ZNF234 – Zinc finger protein 234, Homo sapiens

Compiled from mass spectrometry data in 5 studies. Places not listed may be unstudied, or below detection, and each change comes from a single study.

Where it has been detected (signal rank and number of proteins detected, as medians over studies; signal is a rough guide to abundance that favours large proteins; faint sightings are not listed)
* induced pluripotent stem cells	no. 4900 of 8000 (1 study)
* HEK293 cells	no. 5200 of 7900 (2 studies, 4400 to 6000)

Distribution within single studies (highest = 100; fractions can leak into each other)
* COG-LL-402h cells 100, MHH-CALL-2 cells 93, TMD5 cells 92, MOLT-3 cells 89, down to Jurkat cells 23

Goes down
* COX6B1 knockout vs wild type [human HEK293 cells]: quantified only in Wild type (n=3)
* hypoxia (1% O2, 1 week) vs normoxia (21% O2) [human HEK293 wild-type cells]: 1.6-fold (n=3)